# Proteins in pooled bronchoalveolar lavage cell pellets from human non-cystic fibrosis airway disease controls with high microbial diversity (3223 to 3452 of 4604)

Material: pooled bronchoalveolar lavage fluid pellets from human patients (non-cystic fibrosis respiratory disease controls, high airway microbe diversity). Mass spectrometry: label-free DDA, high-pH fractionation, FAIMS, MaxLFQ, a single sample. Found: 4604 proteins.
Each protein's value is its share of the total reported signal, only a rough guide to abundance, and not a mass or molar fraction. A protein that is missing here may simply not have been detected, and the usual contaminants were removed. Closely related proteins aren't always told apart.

3223. ACOT8 – Acyl-coenzyme A thioesterase 8	18 ppm
3224. JAML – Junctional adhesion molecule-like	18 ppm
3225. ACSL5 – Long-chain-fatty-acid--CoA ligase 5	18 ppm
3226. CARD16 – Caspase recruitment domain-containing protein 16	18 ppm
3227. ATP11B – Phospholipid-transporting ATPase IF	18 ppm
3228. ARHGEF37 – Rho guanine nucleotide exchange factor 37	18 ppm
3229. DLG3 – Disks large homolog 3	18 ppm
3230. MRE11 – Double-strand break repair protein MRE11	18 ppm
3231. SEC61A1 – Protein transport protein Sec61 subunit alpha isoform 1	18 ppm
3232. DNASE1L1 – Deoxyribonuclease-1-like 1	18 ppm
3233. RNF135 – E3 ubiquitin-protein ligase RNF135	18 ppm
3234. SUMF1 – Formylglycine-generating enzyme	18 ppm
3235. RAP1GDS1 – Rap1 GTPase-GDP dissociation stimulator 1	18 ppm
3236. WASHC3 – WASH complex subunit 3	18 ppm
3237. DYNC2I2 – Cytoplasmic dynein 2 intermediate chain 2	18 ppm
3238. WDR93 – WD repeat-containing protein 93	17 ppm
3239. LSM6 – U6 snRNA-associated Sm-like protein LSm6	17 ppm
3240. DCK – Deoxycytidine kinase	17 ppm
3241. SPCS2 – Signal peptidase complex subunit 2	17 ppm
3242. CLN5 – Bis(monoacylglycero)phosphate synthase CLN5	17 ppm
3243. APIP – Methylthioribulose-1-phosphate dehydratase	17 ppm
3244. GNL3 – Guanine nucleotide-binding protein-like 3	17 ppm
3245. UBE2H – Ubiquitin-conjugating enzyme E2 H	17 ppm
3246. CFAP73 – Cilia- and flagella-associated protein 73	17 ppm
3247. KYNU – Kynureninase	17 ppm
3248. WDR26 – WD repeat-containing protein 26	17 ppm
3249. CFAP46 – Cilia- and flagella-associated protein 46	17 ppm
3250. DDX46 – Probable ATP-dependent RNA helicase DDX46	17 ppm
3251. CHID1 – Chitinase domain-containing protein 1	17 ppm
3252. MPI – Mannose-6-phosphate isomerase	17 ppm
3253. GMPR2 – GMP reductase 2	17 ppm
3254. ATP6V0B – V-type proton ATPase 21 kDa proteolipid subunit c''	17 ppm
3255. MACF1 – Microtubule-actin cross-linking factor 1, isoforms 1/2/3/5	17 ppm
3256. ARF5 – ADP-ribosylation factor 5	17 ppm
3257. ANO6 – Anoctamin-6	17 ppm
3258. SLC4A2 – Anion exchange protein 2	17 ppm
3259. HCCS – Holocytochrome c-type synthase	17 ppm
3260. SF3B1 – Splicing factor 3B subunit 1	17 ppm
3261. DUOX1 – Dual oxidase 1	17 ppm
3262. AP2S1 – AP-2 complex subunit sigma	17 ppm
3263. KLKB1 – Plasma kallikrein	17 ppm
3264. SPEF1 – Sperm flagellar protein 1	17 ppm
3265. MFSD10 – Major facilitator superfamily domain-containing protein 10	17 ppm
3266. REEP4 – Receptor expression-enhancing protein 4	17 ppm
3267. PNKP – Bifunctional polynucleotide phosphatase/kinase	17 ppm
3268. MRI1 – Methylthioribose-1-phosphate isomerase	17 ppm
3269. PRKAG1 – 5'-AMP-activated protein kinase subunit gamma-1	17 ppm
3270. TP53BP1 – TP53-binding protein 1	17 ppm
3271. RPRD1B – Regulation of nuclear pre-mRNA domain-containing protein 1B	17 ppm
3272. SNRNP70 – U1 small nuclear ribonucleoprotein 70 kDa	17 ppm
3273. DRAP1 – Dr1-associated corepressor	17 ppm
3274. RDH11 – Retinol dehydrogenase 11	17 ppm
3275. KALRN – Kalirin	17 ppm
3276. TPRG1L – Tumor protein p63-regulated gene 1-like protein	17 ppm
3277. PKP3 – Plakophilin-3	17 ppm
3278. REXO2 – Oligoribonuclease, mitochondrial	17 ppm
3279. CFAP99 – Cilia- and flagella-associated protein 99	17 ppm
3280. SNAP29 – Synaptosomal-associated protein 29	17 ppm
3281. ZPR1 – Zinc finger protein ZPR1	17 ppm
3282. PIK3R1 – Phosphatidylinositol 3-kinase regulatory subunit alpha	17 ppm
3283. APAF1 – Apoptotic protease-activating factor 1	17 ppm
3284. DHRS9 – Dehydrogenase/reductase SDR family member 9	17 ppm
3285. SFXN2 – Sideroflexin-2	17 ppm
3286. TRPV2 – Transient receptor potential cation channel subfamily V member 2	17 ppm
3287. TRMT112 – Multifunctional methyltransferase subunit TRM112-like protein	17 ppm
3288. IGHV4-28 – Immunoglobulin heavy variable 4-28	17 ppm
3289. SH3BP1 – SH3 domain-binding protein 1	17 ppm
3290. GOLGA5 – Golgin subfamily A member 5	17 ppm
3291. RIT1 – GTP-binding protein Rit1	17 ppm
3292. SCRN1 – Secernin-1	17 ppm
3293. GALNT1 – Polypeptide N-acetylgalactosaminyltransferase 1	17 ppm
3294. BAG3 – BAG family molecular chaperone regulator 3	17 ppm
3295. RAD21 – Double-strand-break repair protein rad21 homolog	17 ppm
3296. NUDT21 – Cleavage and polyadenylation specificity factor subunit 5	17 ppm
3297. AGTRAP – Type-1 angiotensin II receptor-associated protein	17 ppm
3298. FAM20B – Glycosaminoglycan xylosylkinase	17 ppm
3299. IGHV1-2 – Immunoglobulin heavy variable 1-2	17 ppm
3300. MARCO – Macrophage receptor MARCO	17 ppm
3301. PAXX – Protein PAXX	17 ppm
3302. MAP1A – Microtubule-associated protein 1A	17 ppm
3303. RTCA – RNA 3'-terminal phosphate cyclase	17 ppm
3304. POGLUT3 – Protein O-glucosyltransferase 3	17 ppm
3305. TPST2 – Protein-tyrosine sulfotransferase 2	17 ppm
3306. DNAI7 – Dynein axonemal intermediate chain 7	17 ppm
3307. PLA2G7 – Platelet-activating factor acetylhydrolase	17 ppm
3308. U2AF2 – Splicing factor U2AF 65 kDa subunit	17 ppm
3309. IKZF1 – DNA-binding protein Ikaros	17 ppm
3310. TBC1D5 – TBC1 domain family member 5	17 ppm
3311. NUP160 – Nuclear pore complex protein Nup160	17 ppm
3312. LY75 – Lymphocyte antigen 75	17 ppm
3313. PPIP5K2 – Inositol hexakisphosphate and diphosphoinositol-pentakisphosphate kinase 2	17 ppm
3314. FMO5 – Flavin-containing monooxygenase 5	17 ppm
3315. OGT – UDP-N-acetylglucosamine--peptide N-acetylglucosaminyltransferase 110 kDa subunit	17 ppm
3316. RAB33B – Ras-related protein Rab-33B	17 ppm
3317. CDH1 – Cadherin-1	17 ppm
3318. SASH3 – SAM and SH3 domain-containing protein 3	17 ppm
3319. RBM47 – RNA-binding protein 47	17 ppm
3320. CTNNB1 – Catenin beta-1	17 ppm
3321. DCTN3 – Dynactin subunit 3	17 ppm
3322. BCAS3 – BCAS3 microtubule associated cell migration factor	17 ppm
3323. GRK3 – G protein-coupled receptor kinase 3	17 ppm
3324. CDHR3 – Cadherin-related family member 3	17 ppm
3325. ATP9A – Probable phospholipid-transporting ATPase IIA	17 ppm
3326. ZZEF1 – Zinc finger ZZ-type and EF-hand domain-containing protein 1	17 ppm
3327. CEP97 – Centrosomal protein of 97 kDa	16 ppm
3328. MTM1 – Myotubularin	16 ppm
3329. TUBGCP3 – Gamma-tubulin complex component 3	16 ppm
3330. FABP3 – Fatty acid-binding protein, heart	16 ppm
3331. SBDS – Ribosome maturation protein SBDS	16 ppm
3332. HSPA13 – Heat shock 70 kDa protein 13	16 ppm
3333. ASCC3 – Activating signal cointegrator 1 complex subunit 3	16 ppm
3334. BCAS1 – Breast carcinoma-amplified sequence 1	16 ppm
3335. EGFR – Epidermal growth factor receptor	16 ppm
3336. COQ8A – Atypical kinase COQ8A, mitochondrial	16 ppm
3337. HRAS – GTPase HRas	16 ppm
3338. CFAP95 – Cilia- and flagella-associated protein 95	16 ppm
3339. RGL2 – Ral guanine nucleotide dissociation stimulator-like 2	16 ppm
3340. PIH1D1 – PIH1 domain-containing protein 1	16 ppm
3341. ALPP – Alkaline phosphatase, placental type	16 ppm
3342. OPTN – Optineurin	16 ppm
3343. SERPINA7 – Thyroxine-binding globulin	16 ppm
3344. AARS2 – Alanine--tRNA ligase, mitochondrial	16 ppm
3345. DNAI4 – Dynein axonemal intermediate chain 4	16 ppm
3346. RALGAPB – Ral GTPase-activating protein subunit beta	16 ppm
3347. RASA2 – Ras GTPase-activating protein 2	16 ppm
3348. CD101 – Immunoglobulin superfamily member 2	16 ppm
3349. STX18 – Syntaxin-18	16 ppm
3350. STARD7 – StAR-related lipid transfer protein 7, mitochondrial	16 ppm
3351. LSS – Lanosterol synthase	16 ppm
3352. AFDN – Afadin	16 ppm
3353. PPP2R1B – Serine/threonine-protein phosphatase 2A 65 kDa regulatory subunit A beta isoform	16 ppm
3354. GCC1 – GRIP and coiled-coil domain-containing protein 1	16 ppm
3355. RABEP2 – Rab GTPase-binding effector protein 2	16 ppm
3356. PTPRA – Receptor-type tyrosine-protein phosphatase alpha	16 ppm
3357. LIMK1 – LIM domain kinase 1	16 ppm
3358. KPNA2 – Importin subunit alpha-1	16 ppm
3359. SYNE3 – Nesprin-3	16 ppm
3360. AO365_2001 – Outer membrane protein G1b	16 ppm
3361. USP47 – Ubiquitin carboxyl-terminal hydrolase 47	16 ppm
3362. SYNRG – Synergin gamma	16 ppm
3363. GLTP – Glycolipid transfer protein	16 ppm
3364. FNTA – Protein farnesyltransferase/geranylgeranyltransferase type-1 subunit alpha	16 ppm
3365. VPS26C – Vacuolar protein sorting-associated protein 26C	16 ppm
3366. TRIOBP – TRIO and F-actin-binding protein	16 ppm
3367. TIAL1 – Nucleolysin TIAR	16 ppm
3368. CFI – Complement factor I	16 ppm
3369. MINK1 – Misshapen-like kinase 1	16 ppm
3370. TRIM16 – Tripartite motif-containing protein 16	16 ppm
3371. IPO7 – Importin-7	16 ppm
3372. NUP85 – Nuclear pore complex protein Nup85	16 ppm
3373. FCGR1A – High affinity immunoglobulin gamma Fc receptor I	16 ppm
3374. SPCS1 – Microsomal signal peptidase 12 kDa subunit	16 ppm
3375. COPS7B – COP9 signalosome complex subunit 7b	16 ppm
3376. CHUK – Inhibitor of nuclear factor kappa-B kinase subunit alpha	16 ppm
3377. POF1B – Protein POF1B	16 ppm
3378. MRPL41 – Large ribosomal subunit protein mL41	16 ppm
3379. CLIC4 – Chloride intracellular channel protein 4	16 ppm
3380. NDUFAF2 – NADH dehydrogenase [ubiquinone] 1 alpha subcomplex assembly factor 2	16 ppm
3381. KIF19 – Kinesin-like protein KIF19	16 ppm
3382. RPLP1 – Large ribosomal subunit protein P1	16 ppm
3383. ATP2C1 – Calcium-transporting ATPase type 2C member 1	16 ppm
3384. TRIP13 – Pachytene checkpoint protein 2 homolog	16 ppm
3385. IDH3G – Isocitrate dehydrogenase [NAD] subunit gamma, mitochondrial	16 ppm
3386. LIMK2 – LIM domain kinase 2	16 ppm
3387. TSFM – Elongation factor Ts, mitochondrial	16 ppm
3388. RPL18A – Large ribosomal subunit protein eL20	16 ppm
3389. NUDT14 – Uridine diphosphate glucose pyrophosphatase NUDT14	16 ppm
3390. ACOT7 – Cytosolic acyl coenzyme A thioester hydrolase	16 ppm
3391. ATL1 – Atlastin-1	16 ppm
3392. ITSN2 – Intersectin-2	16 ppm
3393. MAOB – Amine oxidase [flavin-containing] B	16 ppm
3394. TBCC – Tubulin-specific chaperone C	16 ppm
3395. PSMD9 – 26S proteasome non-ATPase regulatory subunit 9	16 ppm
3396. SH3KBP1 – SH3 domain-containing kinase-binding protein 1	16 ppm
3397. TBCK – TBC domain-containing protein kinase-like protein	16 ppm
3398. TANGO2 – Transport and Golgi organization protein 2 homolog	16 ppm
3399. PPP5C – Serine/threonine-protein phosphatase 5	16 ppm
3400. RPE – Ribulose-phosphate 3-epimerase	16 ppm
3401. LILRA3 – Leukocyte immunoglobulin-like receptor subfamily A member 3	16 ppm
3402. ROGDI – Protein rogdi homolog	16 ppm
3403. TCOF1 – Treacle protein	16 ppm
3404. LYST – Lysosomal-trafficking regulator	16 ppm
3405. MT-ND5 – NADH-ubiquinone oxidoreductase chain 5	16 ppm
3406. CYB5R4 – Cytochrome b5 reductase 4	16 ppm
3407. ECI2 – Enoyl-CoA delta isomerase 2	16 ppm
3408. OTUD4 – OTU domain-containing protein 4	16 ppm
3409. RABGAP1 – Rab GTPase-activating protein 1	16 ppm
3410. IGKV1-9 – Immunoglobulin kappa variable 1-9	16 ppm
3411. PDE12 – 2',5'-phosphodiesterase 12	16 ppm
3412. VWA7 – von Willebrand factor A domain-containing protein 7	16 ppm
3413. MRPS30 – Large ribosomal subunit protein mL65	16 ppm
3414. MON2 – Protein MON2 homolog	16 ppm
3415. MAGED2 – Melanoma-associated antigen D2	16 ppm
3416. CARD6 – Caspase recruitment domain-containing protein 6	16 ppm
3417. SMC2 – Structural maintenance of chromosomes protein 2	16 ppm
3418. MRPL46 – Large ribosomal subunit protein mL46	16 ppm
3419. DAPK2 – Death-associated protein kinase 2	16 ppm
3420. ARHGAP35 – Rho GTPase-activating protein 35	16 ppm
3421. IMPACT – Protein IMPACT	16 ppm
3422. IGSF6 – Immunoglobulin superfamily member 6	16 ppm
3423. PSD4 – PH and SEC7 domain-containing protein 4	16 ppm
3424. TYK2 – Non-receptor tyrosine-protein kinase TYK2	16 ppm
3425. SMARCA2 – SWI/SNF-related matrix-associated actin-dependent regulator of chromatin subfamily A member 2	16 ppm
3426. NUDCD2 – NudC domain-containing protein 2	16 ppm
3427. SEPTIN1 – Septin-1	15 ppm
3428. LIG3 – DNA ligase 3	15 ppm
3429. TM9SF3 – Transmembrane 9 superfamily member 3	15 ppm
3430. CWF19L1 – CWF19-like protein 1	15 ppm
3431. UROD – Uroporphyrinogen decarboxylase	15 ppm
3432. SLC25A4 – ADP/ATP translocase 1	15 ppm
3433. LRRC45 – Leucine-rich repeat-containing protein 45	15 ppm
3434. ADGRF5 – Adhesion G protein-coupled receptor F5	15 ppm
3435. MESD – LRP chaperone MESD	15 ppm
3436. KLC2 – Kinesin light chain 2	15 ppm
3437. NUB1 – NEDD8 ultimate buster 1	15 ppm
3438. TMPRSS2 – Transmembrane protease serine 2	15 ppm
3439. CBR4 – 3-oxoacyl-[acyl-carrier-protein] reductase	15 ppm
3440. NARS2 – Asparaginyl-tRNA synthetase	15 ppm
3441. FNDC3B – Fibronectin type III domain-containing protein 3B	15 ppm
3442. PIK3CD – Phosphatidylinositol 4,5-bisphosphate 3-kinase catalytic subunit delta isoform	15 ppm
3443. VMA22 – Vacuolar ATPase assembly protein VMA22	15 ppm
3444. ACBD3 – Golgi resident protein GCP60	15 ppm
3445. STOML3 – Stomatin-like protein 3	15 ppm
3446. COG6 – Conserved oligomeric Golgi complex subunit 6	15 ppm
3447. DMAC2L – ATP synthase subunit s, mitochondrial	15 ppm
3448. RAB6B – Ras-related protein Rab-6B	15 ppm
3449. E9PSI1 – Transmembrane 9 superfamily member	15 ppm
3450. F13A1 – Coagulation factor XIII A chain	15 ppm
3451. USP10 – Ubiquitin carboxyl-terminal hydrolase 10	15 ppm
3452. XRN1 – 5'-3' exoribonuclease 1	15 ppm